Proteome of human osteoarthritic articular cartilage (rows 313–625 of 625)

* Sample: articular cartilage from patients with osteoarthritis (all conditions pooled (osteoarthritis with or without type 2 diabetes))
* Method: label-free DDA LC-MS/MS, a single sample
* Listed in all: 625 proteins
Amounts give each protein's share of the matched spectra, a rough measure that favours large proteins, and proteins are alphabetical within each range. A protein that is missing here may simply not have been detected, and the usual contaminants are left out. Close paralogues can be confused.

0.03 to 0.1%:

* ABHD14B
* ACAT2
* ACTR2
* ADH5
* AKR1B1
* AKR1C1
* AKR7A2
* ALDH1A2
* ANXA11
* AP2M1
* APOH
* ARHGDIB
* ARL6IP5
* ARPC1B
* ARPC2
* ARPC3
* ASPH
* ATIC
* ATP1A1
* ATP1B3
* ATP2B4
* ATP5PO
* BDH2
* BLVRB
* C17orf58
* CALM1
* CAND1
* CAP1
* CAPNS1
* CAPZA2
* CAPZB
* CAV1
* CAVIN3
* CCL18
* CCT2
* CCT4
* CCT6A
* CCT8
* CD44
* CKB
* CLIC4
* CNDP2
* CNMD
* CNN3
* COPB1
* COPB2
* COPG1
* CPQ
* CRYAB
* CSRP1
* CTSB
* CTTN
* CXCL12
* CYB5R1
* CYFIP1
* CYTL1
* DCTN1
* DCTN2
* DCXR
* DDX17
* DHX9
* ECM2
* EEF1B2
* EEF1D
* EIF3A
* EMD
* ERP44
* FGF2
* FHL1
* FLNB
* FUS
* G6PD
* GLOD4
* GNAS
* GNPDA1
* GOT2
* GSTM1
* GYG1
* H1-0
* H2AC7
* H2BC5
* HADHA
* HDLBP
* HK1
* HNRNPH3
* HNRNPL
* HSPA9
* IDH2
* ILF2
* ILK
* LAG3
* LOX
* LRRC59
* LTBP2
* MATR3
* MIA
* MYDGF
* MYH9
* MYL6
* NDRG1
* NIBAN2
* NNMT
* NPM1
* NPTN
* OMD
* PABPC1
* PAPSS1
* PCBP2
* PCMT1
* PDCD6
* PFKM
* PGLS
* PGM2
* PHB2
* PHGDH
* PLCD1
* POGLUT3
* PPP2R1A
* PRDX5
* PRKCSH
* PSMA1
* PSMA3
* PSMA4
* PSMA5
* PSMA7
* PSMB1
* PSMC3
* PSMC4
* PSMC6
* PSMD11
* PSMD2
* PSMD3
* PSMD5
* PSME1
* PTBP1
* PTGDS
* PTN
* PURA
* RAB11B
* RAB2A
* RAB5B
* RAB6A
* RAB7A
* RAP1A
* RBMX
* RCN3
* RECQL
* RNPEP
* RPL10A
* RPL11
* RPL12
* RPL13
* RPL15
* RPL30
* RPL4
* RPL5
* RPL6
* RPLP0/RPLP0P6
* RPN2
* RPS10
* RPS11
* RPS13
* RPS18
* RPS19
* RPS6
* RPS7
* RRAS
* RSU1
* RTN4
* S100A11
* S100B
* SCARB2
* SDCBP
* SEC22B
* SEC23A
* SEPTIN8
* SERPINA3
* SERPINB1
* SERPINC1
* SERPINH1
* SKP1
* SLC25A3
* SLC25A6
* SLC29A1
* SNTB2
* SSR4
* ST13P4
* STIP1
* SUN2
* SYNCRIP
* TAGLN2
* TCP1
* TF
* THBS4
* TIMP3
* TMED10
* TMED7
* TMED9
* TNFRSF11B
* TNXB
* TRPV4
* TXNDC5
* UBE2N
* VAT1
* VPS35

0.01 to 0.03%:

* ACBD3
* ACTR1A
* AP2A1
* APEX1
* APRT
* ARHGAP1
* BCAP31
* C11orf54
* CAB39L
* CAPZA1
* CCT7
* CD47
* CD81
* CDH1
* CFH
* COL9A2
* CRIP2
* CRYAA
* CRYL1
* CST3
* CTHRC1
* DBNL
* DDB1
* DDT
* DDX1
* DSTN
* DYNC1H1
* EIF5
* EPHX1
* FERMT2
* GFUS
* GPC6
* GRHPR
* GSS
* H1-5
* HADHB
* HEXB
* HSD17B12
* IAH1
* IFITM1
* ILF3
* IMPA1
* IST1
* ITGB1
* ITGB5
* LAMP1
* LANCL1
* LASP1
* MACROH2A1
* MOGS
* MTHFD1
* MVP
* MYH10
* NAPA
* NARS1
* NAXE
* NDRG2
* NEBL
* NONO
* NQO2
* NUCB2
* NUTF2
* PAFAH1B2
* PAICS
* PGRMC2
* PICALM
* PRDX3
* PRKACA
* PRKAR2A
* PRKCA
* PROCR
* PSMA2
* PSMA6
* PSMB6
* PSMC1
* PSMD1
* PSMD13
* PSMD4
* PSMD6
* PSMD8
* PTPA
* QDPR
* RAB21
* RPL18
* RPL22
* RPL23
* RPL7A
* RPLP2
* RPS17
* RPS20
* RPS8
* RUVBL2
* S100A1
* S100A4
* SARS1
* SF3B3
* SLC14A1
* SLC1A5
* SRI
* STT3A
* TIMP1
* TMEM109
* TNS3
* TPD52L2
* TXN
* USP14
* WARS1
* YWHAB